LOC100800967, 10 kDa chaperonin in Glycine max

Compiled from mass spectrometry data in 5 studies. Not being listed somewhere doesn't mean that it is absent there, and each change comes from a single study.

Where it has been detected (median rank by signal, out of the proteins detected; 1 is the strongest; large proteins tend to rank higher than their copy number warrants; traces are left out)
• leaf — rank 690 of 7200 (1 study)
• tofu — rank 410 of 1300 (1 study)
• radicle — rank 640 of 3100 (1 study)
• seed — rank 930 of 3500 (1 study)
• tempeh (microbial community with Glycine max) — rank 660 of 1100 (1 study)
• alternative protein food — rank 2000 of 4300 (1 study)

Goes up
• 50 mM CaCl2 vs water, in radicles of germinating soybean seeds: 2.4-fold (n=3)